**HINT2 (Histidine triad nucleotide binding protein 2), Canis lupus**

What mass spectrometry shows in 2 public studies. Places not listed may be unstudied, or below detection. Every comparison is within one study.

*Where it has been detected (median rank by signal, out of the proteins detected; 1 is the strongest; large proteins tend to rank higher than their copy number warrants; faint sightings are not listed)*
endothelial colony-forming cells [rank 2500 of 7200 (1 study)]

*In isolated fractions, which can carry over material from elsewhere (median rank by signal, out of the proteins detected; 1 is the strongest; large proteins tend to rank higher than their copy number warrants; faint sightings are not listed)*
distal colon, mucus [rank 750 of 3600 (1 study)]
ileum, mucus [rank 850 of 3100 (1 study)]